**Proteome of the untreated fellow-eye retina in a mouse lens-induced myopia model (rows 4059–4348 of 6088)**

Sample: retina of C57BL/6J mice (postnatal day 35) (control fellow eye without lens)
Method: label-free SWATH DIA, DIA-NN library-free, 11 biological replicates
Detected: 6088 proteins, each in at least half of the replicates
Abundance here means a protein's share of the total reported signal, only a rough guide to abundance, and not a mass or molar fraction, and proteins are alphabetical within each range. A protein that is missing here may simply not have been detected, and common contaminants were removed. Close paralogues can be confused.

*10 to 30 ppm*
Abca13 ATP-binding cassette sub-family A member 13
Abcb6 ATP-binding cassette sub-family B member 6
Acbd5 Acyl-CoA-binding domain-containing protein 5
Acbd6 Acyl-CoA-binding domain-containing protein 6
Actl6b Actin-like protein 6B
Actr3b Actin-related protein 3B
Actr8 Actin-related protein 8
Adarb1 Double-stranded RNA-specific editase 1
Adck1 AarF domain-containing protein kinase 1
Ago3 Protein argonaute-3
Ahsg Alpha-2-HS-glycoprotein
Aida Axin interactor, dorsalization-associated protein
Amfr E3 ubiquitin-protein ligase AMFR
Ampd3 AMP deaminase 3
Anapc2 Anaphase-promoting complex subunit 2
Anapc4 Anaphase-promoting complex subunit 4
Angel2 Protein angel homolog 2
Ankrd17 Ankyrin repeat domain-containing protein 17
Ap3b1 AP-3 complex subunit beta-1
Arfgap3 ADP-ribosylation factor GTPase-activating protein 3
Arhgap5 Rho GTPase-activating protein 5
Arl13b ADP-ribosylation factor-like protein 13B
Asph Aspartyl/asparaginyl beta-hydroxylase
Atl3 Atlastin-3
B3galt6 Beta-1,3-galactosyltransferase 6
B3glct Beta-1,3-glucosyltransferase
Bad Bcl2-associated agonist of cell death
Bnip3 BCL2/adenovirus E1B 19 kDa protein-interacting protein 3
Brap BRCA1-associated protein
Brcc3 Lys-63-specific deubiquitinase BRCC36
Brd8 Bromodomain-containing protein 8
Cabp1 Calcium-binding protein 1
Capn5 Calpain-5
Cars2 Probable cysteine--tRNA ligase, mitochondrial
Cc2d1a Coiled-coil and C2 domain-containing protein 1A
Ccdc136 Coiled-coil domain-containing protein 136
Ccdc93 Coiled-coil domain-containing protein 93
Ccdc97 Coiled-coil domain-containing protein 97
Cd82 CD82 antigen
Cdc40 Pre-mRNA-processing factor 17
Cdc42ep1 Cdc42 effector protein 1
Cdh4 Cadherin-4
Cdk5rap3 CDK5 regulatory subunit-associated protein 3
Cep170 Centrosomal protein of 170 kDa
Cers4 Ceramide synthase 4
Ces1c Carboxylesterase 1C
Chat Choline O-acetyltransferase
Chlsn Cholesin
Chm Rab proteins geranylgeranyltransferase component A 1
Chmp7 Charged multivesicular body protein 7
Chn1 N-chimaerin
Clock Circadian locomoter output cycles protein kaput
Cnpy4 Protein canopy homolog 4
Cntn4 Contactin-4
Cog8 Conserved oligomeric Golgi complex subunit 8
Coq7 NADPH-dependent 3-demethoxyubiquinone 3-hydroxylase, mitochondrial
Cox16 Cytochrome c oxidase assembly protein COX16 homolog, mitochondrial
Cpped1 Serine/threonine-protein phosphatase CPPED1
Crat Carnitine O-acetyltransferase
Crebbp Histone lysine acetyltransferase CREBBP
Ctu2 Cytoplasmic tRNA 2-thiolation protein 2
Cul4b Cullin-4B
Cwc22 Pre-mRNA-splicing factor CWC22 homolog
Cxxc1 CXXC-type zinc finger protein 1
Dach1 Dachshund homolog 1
Dcun1d2 DCN1-like protein 2
Ddx52 Probable ATP-dependent RNA helicase DDX52
Dgki Diacylglycerol kinase iota
Dnaaf10 Dynein axonemal assembly factor 10
Dnajb12 DnaJ homolog subfamily B member 12
Dock7 Dedicator of cytokinesis protein 7
Dpp7 Dipeptidyl peptidase 2
Dpp9 Dipeptidyl peptidase 9
Dut Deoxyuridine 5'-triphosphate nucleotidohydrolase
Dync2i2 Cytoplasmic dynein 2 intermediate chain 2
Ehmt2 Histone-lysine N-methyltransferase EHMT2
Eif2b1 Translation initiation factor eIF2B subunit alpha
Elp4 Elongator complex protein 4
Eny2 Transcription and mRNA export factor ENY2
Epha5 Ephrin type-A receptor 5
Ercc1 DNA excision repair protein ERCC-1
Ermp1 Endoplasmic reticulum metallopeptidase 1
Etnppl Ethanolamine-phosphate phospho-lyase
Exoc1 Exocyst complex component 1
Fads2 Acyl-CoA 6-desaturase
Fbxo7 F-box only protein 7
Fdx1 Adrenodoxin, mitochondrial
Flad1 FAD synthase
Flot2 Flotillin-2
Fundc1 FUN14 domain-containing protein 1
Galnt2 Polypeptide N-acetylgalactosaminyltransferase 2
Gas7 Growth arrest-specific protein 7
Gatb Glutamyl-tRNA(Gln) amidotransferase subunit B, mitochondrial
Gemin5 Gem-associated protein 5
Gga3 ADP-ribosylation factor-binding protein GGA3
Glb1 Beta-galactosidase
Gpr158 Metabotropic glycine receptor
Guf1 Translation factor Guf1, mitochondrial
Gulp1 PTB domain-containing engulfment adapter protein 1
H2-D1 H-2 class I histocompatibility antigen, D-B alpha chain
Hip1 Huntingtin-interacting protein 1
Hscb Iron-sulfur cluster co-chaperone protein HscB
Hspa14 Heat shock 70 kDa protein 14
Ift27 Intraflagellar transport protein 27 homolog
Insr Insulin receptor
Ints10 Integrator complex subunit 10
Ints5 Integrator complex subunit 5
Ipo13 Importin-13
Iqcb1 IQ calmodulin-binding motif-containing protein 1
Iqgap1 Ras GTPase-activating-like protein IQGAP1
Irf2bp1 Interferon regulatory factor 2-binding protein 1
Isy1 Pre-mRNA-splicing factor ISY1 homolog
Itgb8 Integrin beta-8
Itm2c Integral membrane protein 2C
Jam2 Junctional adhesion molecule B
Jmjd6 Bifunctional arginine demethylase and lysyl-hydroxylase JMJD6
Jmy Junction-mediating and -regulatory protein
Kbtbd2 Kelch repeat and BTB domain-containing protein 2
Kcna2 Potassium voltage-gated channel subfamily A member 2
Kcnma1 Calcium-activated potassium channel subunit alpha-1
Kmt2d Histone-lysine N-methyltransferase 2D
Maea E3 ubiquitin-protein transferase MAEA
Magi1 Membrane-associated guanylate kinase, WW and PDZ domain-containing protein 1
Maneal Glycoprotein endo-alpha-1,2-mannosidase-like protein
Map9 Microtubule-associated protein 9
Mblac2 Acyl-coenzyme A thioesterase MBLAC2
Mbtd1 MBT domain-containing protein 1
Me3 NADP-dependent malic enzyme, mitochondrial
Med19 Mediator of RNA polymerase II transcription subunit 19
Mgst1 Microsomal glutathione S-transferase 1
Mmtag2 Multiple myeloma tumor-associated protein 2 homolog
Mphosph8 M-phase phosphoprotein 8
Mrpl11 Large ribosomal subunit protein uL11m
Mrpl17 Large ribosomal subunit protein bL17m
Mrpl22 Large ribosomal subunit protein uL22m
Mrpl38 Large ribosomal subunit protein mL38
Mrpl53 Large ribosomal subunit protein mL53
Mrps22 Small ribosomal subunit protein mS22
Msh3 DNA mismatch repair protein Msh3
Mtcl1 Microtubule cross-linking factor 1
Myt1 Myelin transcription factor 1
Nars2 Asparaginyl-tRNA synthetase
Nedd4l E3 ubiquitin-protein ligase NEDD4-like
Nek9 Serine/threonine-protein kinase Nek9
Nln Neurolysin, mitochondrial
Nop53 Ribosome biogenesis protein NOP53
Nr2c2 Nuclear receptor subfamily 2 group C member 2
Nrbp2 Nuclear receptor-binding protein 2
Ntng1 Netrin-G1
Nub1 NEDD8 ultimate buster 1
Osbpl6 Oxysterol-binding protein-related protein 6
P33monox Putative monooxygenase p33MONOX
P4ha1 Prolyl 4-hydroxylase subunit alpha-1
Pacsin3 Protein kinase C and casein kinase II substrate protein 3
Pard6b Partitioning defective 6 homolog beta
Paxbp1 PAX3- and PAX7-binding protein 1
Pcf11 Pre-mRNA cleavage complex 2 protein Pcf11
Pdk2 [Pyruvate dehydrogenase (acetyl-transferring)] kinase isozyme 2, mitochondrial
Pex5 Peroxisomal targeting signal 1 receptor
Pggt1b Geranylgeranyl transferase type-1 subunit beta
Phaf1 Phagosome assembly factor 1
Phf14 PHD finger protein 14
Phyhd1 Phytanoyl-CoA dioxygenase domain-containing protein 1
Pip4k2a Phosphatidylinositol 5-phosphate 4-kinase type-2 alpha
Plcl1 Inactive phospholipase C-like protein 1
Plcxd2 PI-PLC X domain-containing protein 2
Plcxd3 PI-PLC X domain-containing protein 3
Plekhd1 Pleckstrin homology domain-containing family D member 1
Plpp6 Polyisoprenoid diphosphate/phosphate phosphohydrolase PLPP6
Pltp Phospholipid transfer protein
Polr3c DNA-directed RNA polymerase III subunit RPC3
Ppat Amidophosphoribosyltransferase
Ppil3 Peptidyl-prolyl cis-trans isomerase-like 3
Ppip5k1 Inositol hexakisphosphate and diphosphoinositol-pentakisphosphate kinase 1
Ppm1f Protein phosphatase 1F
Ppp1r11 E3 ubiquitin-protein ligase PPP1R11
Ppp1r21 Protein phosphatase 1 regulatory subunit 21
Ppp4r2 Serine/threonine-protein phosphatase 4 regulatory subunit 2
Pptc7 Protein phosphatase PTC7 homolog
Prdm10 PR domain zinc finger protein 10
Prdm8 PR domain zinc finger protein 8
Prmt6 Protein arginine N-methyltransferase 6
Prrt1 Proline-rich transmembrane protein 1
Ptpre Receptor-type tyrosine-protein phosphatase epsilon
Ptprs Receptor-type tyrosine-protein phosphatase S
Pum2 Pumilio homolog 2
Pvalb Parvalbumin alpha
Q9CWU4 UPF0690 protein C1orf52 homolog
Qrsl1 Glutamyl-tRNA(Gln) amidotransferase subunit A, mitochondrial
Rab13 Ras-related protein Rab-13
Ralgapa1 Ral GTPase-activating protein subunit alpha-1
Ranbp9 Ran-binding protein 9
Rapgef2 Rap guanine nucleotide exchange factor 2
Rbbp6 E3 ubiquitin-protein ligase RBBP6
Rbsn Rabenosyn-5
Rce1 CAAX prenyl protease 2
Rfk Riboflavin kinase
Rgs11 Regulator of G-protein signaling 11
Rgs20 Regulator of G-protein signaling 20
Rhpn1 Rhophilin-1
Rims3 Regulating synaptic membrane exocytosis protein 3
Rmdn2 Regulator of microtubule dynamics protein 2
Rmnd1 Required for meiotic nuclear division protein 1 homolog
Rmnd5a E3 ubiquitin-protein ligase RMND5A
Rnaseh2a Ribonuclease H2 subunit A
Rnf123 E3 ubiquitin-protein ligase RNF123
Rnf126 E3 ubiquitin-protein ligase RNF126
Rnf141 RING finger protein 141
Rpgrip1 X-linked retinitis pigmentosa GTPase regulator-interacting protein 1
Rxrb Retinoic acid receptor RXR-beta
Saal1 Protein SAAL1
Sap130 Histone deacetylase complex subunit SAP130
Sbno1 Protein strawberry notch homolog 1
Sbspon Somatomedin-B and thrombospondin type-1 domain-containing protein
Scyl1 N-terminal kinase-like protein
Sec22a Vesicle-trafficking protein SEC22a
Selenof Selenoprotein F
Sema7a Semaphorin-7A
Septin10 Septin-10
Setd1a Histone-lysine N-methyltransferase SETD1A
Setd2 Histone-lysine N-methyltransferase SETD2
Sgpl1 Sphingosine-1-phosphate lyase 1
Shank2 SH3 and multiple ankyrin repeat domains protein 2
Slc12a7 Solute carrier family 12 member 7
Slc22a23 Solute carrier family 22 member 23
Slc25a15 Mitochondrial ornithine transporter 1
Slc29a1 Equilibrative nucleoside transporter 1
Slc6a13 Sodium- and chloride-dependent GABA transporter 2
Slc8a2 Sodium/calcium exchanger 2
Slc8a3 Sodium/calcium exchanger 3
Slc9a7 Sodium/hydrogen exchanger 7
Smim20 Small integral membrane protein 20
Snrk SNF-related serine/threonine-protein kinase
Snx9 Sorting nexin-9
Sp2 Transcription factor Sp2
Sparcl1 SPARC-like protein 1
Spats2 Spermatogenesis-associated serine-rich protein 2
Spin1 Spindlin-1
Spock2 Testican-2
Srbd1 S1 RNA-binding domain-containing protein 1
Srp19 Signal recognition particle 19 kDa protein
Stard7 StAR-related lipid transfer protein 7, mitochondrial
Steep1 STING ER exit protein
Synm Synemin
Tcf20 Transcription factor 20
Tcp11l1 T-complex protein 11-like protein 1
Tenm4 Teneurin-4
Tfcp2 Alpha-globin transcription factor CP2
Tgm2 Protein-glutamine gamma-glutamyltransferase 2
Tgs1 Trimethylguanosine synthase
Thap11 THAP domain-containing protein 11
Thsd7a Thrombospondin type-1 domain-containing protein 7A
Timmdc1 Complex I assembly factor TIMMDC1, mitochondrial
Tmed5 Transmembrane emp24 domain-containing protein 5
Tmem209 Transmembrane protein 209
Tmem38a Trimeric intracellular cation channel type A
Trim25 E3 ubiquitin/ISG15 ligase TRIM25
Trip10 Cdc42-interacting protein 4
Tsc22d4 TSC22 domain family protein 4
Tsen34 tRNA-splicing endonuclease subunit Sen34
Tsr1 Pre-rRNA-processing protein TSR1 homolog
Tssk5 Testis-specific serine/threonine-protein kinase 5
Twf2 Twinfilin-2
U2af1l4 Splicing factor U2AF 26 kDa subunit
Uap1l1 UDP-N-acetylhexosamine pyrophosphorylase-like protein 1
Ubtd1 Ubiquitin domain-containing protein 1
Unc45a Protein unc-45 homolog A
Unc79 Protein unc-79 homolog
Usf1 Upstream stimulatory factor 1
Usp8 Ubiquitin carboxyl-terminal hydrolase 8
Vcam1 Vascular cell adhesion protein 1
Vipas39 Spermatogenesis-defective protein 39 homolog
Virma Protein virilizer homolog
Vps41 Vacuolar protein sorting-associated protein 41 homolog
Vps4b Vacuolar protein sorting-associated protein 4B
Washc5 WASH complex subunit 5
Wbp4 WW domain-binding protein 4
Wdr35 WD repeat-containing protein 35
Wdr43 WD repeat-containing protein 43
Wdtc1 WD and tetratricopeptide repeats protein 1
Wiz Protein Wiz
Xpnpep3 Xaa-Pro aminopeptidase 3
Xpo4 Exportin-4
Xrcc1 DNA repair protein XRCC1
Zbtb8os Protein archease
Zc3h13 Zinc finger CCCH domain-containing protein 13
Zfand6 AN1-type zinc finger protein 6
Znf768 Zinc finger protein 768
Zwint Outer kinetochore KNL1 complex subunit ZWINT
Zyx Zyxin